**Akr1c15 (Aldo-keto reductase family 1 member C15) in Rattus norvegicus**

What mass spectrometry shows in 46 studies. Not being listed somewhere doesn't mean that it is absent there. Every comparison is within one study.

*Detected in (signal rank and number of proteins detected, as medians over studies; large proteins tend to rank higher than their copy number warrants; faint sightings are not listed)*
- lung; no. 130 of 5100 (3 studies, 51 to 190)
- left ventricle; no. 330 of 5400 (1 study)
- right ventricle; no. 330 of 3200 (2 studies, 310 to 340)
- right atrium; no. 470 of 5700 (1 study)
- left atrium; no. 540 of 5600 (1 study)
- bronchoalveolar lavage fluid; no. 170 of 470 (1 study)
- heart left ventricle; no. 480 of 3300 (5 studies, 330 to 770)
- cardiomyocyte-neuron co-culture; no. 460 of 2500 (1 study)
- heart; no. 470 of 2100 (14 studies, middle half 340 to 500)
- heart ventricle; no. 480 of 2100 (1 study)
- kidney; no. 650 of 2900 (3 studies, 430 to 1400)
- colon; no. 700 of 1800 (1 study)
- muscle; no. 720 of 1400 (1 study)
- submandibular gland; no. 1400 of 4700 (1 study)
- plantaris muscle; no. 750 of 1100 (1 study)
- liver; no. 1400 of 3400 (9 studies, middle half 1200 to 1800)
- skeletal muscle; no. 1000 of 1700 (1 study)
- bone marrow mesenchymal stromal cells; no. 2600 of 7300 (1 study)
- cardiomyocytes; no. 2400 of 5500 (1 study)
- thymus; no. 2400 of 3800 (1 study)
- lateral septum; no. 2600 of 3800 (1 study)
- brain; no. 3200 of 5500 (2 studies, 2000 to 4400)
- medial prefrontal cortex; no. 3000 of 4500 (1 study)
- spinal cord; no. 3400 of 5500 (2 studies, 3100 to 3800)
- hippocampus; no. 4600 of 8500 (2 studies, 4200 to 5000)

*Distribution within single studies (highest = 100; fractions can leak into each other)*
- left ventricle 100, right ventricle 89, right atrium 56, left atrium 40
- lung 100, heart 25, kidney 13, skeletal muscle 4, down to testis 1
- lung 100, kidney 64, skeletal muscle 4, testis 1

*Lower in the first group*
- TNBS-induced ulcerative colitis vs untreated control — colon tissue of rats — 2.6× (n=3)
- bile acid diet (1% w/w, 10 days) vs control diet — colonic epithelial cells isolated from male Wistar Munich rats — 2.3× (n=5)
- pregnancy (day 18 of gestation) vs non-pregnant — liver of adult female Wistar rats — 1.7× (n=7)

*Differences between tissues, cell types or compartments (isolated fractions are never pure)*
- kidney vs lung — Rattus norvegicus — 7.2× lower (n=8, technical repeats)
- left atrium vs left ventricle — heart tissue of rats — 2.5× lower (n=3)
- liver vs brain — Rattus norvegicus — 2.7× higher (n=8, technical repeats)
- skeletal muscle vs liver, both fresh frozen — Rattus norvegicus — 2.1× higher (n=4)
- right atrium vs right ventricle — heart tissue of rats — 1.6× lower (n=3)
- skeletal muscle vs heart — Rattus norvegicus — 4.6× lower (n=8, technical repeats)
- leg muscle vs kidney — Rattus norvegicus — 13× lower (n=4)
- testis vs kidney — Rattus norvegicus — 88× lower (n=4)